**Amuc_2128, Hydrogenase (NiFe) small subunit HydA in Akkermansia muciniphila [B2UPQ9]**

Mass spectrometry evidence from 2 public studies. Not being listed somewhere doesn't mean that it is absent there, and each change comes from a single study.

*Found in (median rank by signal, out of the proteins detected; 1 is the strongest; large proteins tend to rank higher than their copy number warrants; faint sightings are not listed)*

• cultured cells — no. 790 of 1500 (1 study)
• feces (Mus musculus with Bacteroides caecimuris with Akkermansia muciniphila) — no. 2400 of 3900 (1 study)

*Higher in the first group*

• added Akkermansia muciniphila vs Bacteroides caecimuris alone, in control mice, in feces of gnotobiotic mice colonized with Bacteroides caecimuris: quantified only in wild type, +Akkermansia (n=6)